**Probable dynactin subunit 2 (dnc-2), Caenorhabditis elegans**

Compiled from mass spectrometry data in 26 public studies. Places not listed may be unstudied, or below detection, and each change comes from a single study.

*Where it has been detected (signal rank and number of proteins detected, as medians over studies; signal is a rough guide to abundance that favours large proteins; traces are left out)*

* embryo | rank 610 of 1900 (1 study)
* whole animal | rank 950 of 4300 (3 studies, 790 to 1100)
* whole organism | rank 940 of 3800 (7 studies, 200 to 1400)
* whole body | rank 1400 of 5100 (7 studies, 650 to 1600)
* gonad | rank 940 of 2500 (1 study)
* L4 larva | rank 1500 of 6000 (1 study)
* dauer larva | rank 1400 of 3100 (1 study)
* young adult | rank 1800 of 5200 (2 studies, 810 to 2700)
* intestine | rank 1200 of 2100 (1 study)
* larva | rank 1600 of 3300 (1 study)
* adult worm | rank 1400 of 2100 (1 study)
* gravid adult | rank 2100 of 3400 (1 study)

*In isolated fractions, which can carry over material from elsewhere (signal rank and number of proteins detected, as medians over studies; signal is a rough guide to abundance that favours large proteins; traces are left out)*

* whole-animal lysate, soluble fraction | rank 890 of 4000 (1 study)

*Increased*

* whole adult C. elegans worms; day 5 vs day 1 of adulthood, wild type: 2x (n=4)
* whole adult C. elegans worms; daf-2(e1370) vs wild type, both at day 15 of adulthood: 1.6x (n=4)

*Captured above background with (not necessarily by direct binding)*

* anti-GFP immunoprecipitates from extracts of Caenorhabditis elegans embryos; TEBP-2::GFP IP vs untagged N2 IP: 3.2x (n=4, technical repeats)
* GFP-Trap pull-downs from Caenorhabditis elegans; GCN-1 pull-down vs N2 control: quantified only in GCN-1 IP (n=3)
* streptavidin pull-downs from Caenorhabditis elegans worms; UFD-3 TurboID pull-down vs no TurboID control: 20x (n=3)

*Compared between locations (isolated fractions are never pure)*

* Caenorhabditis elegans; gonad vs intestine: 2.1x higher (n=3)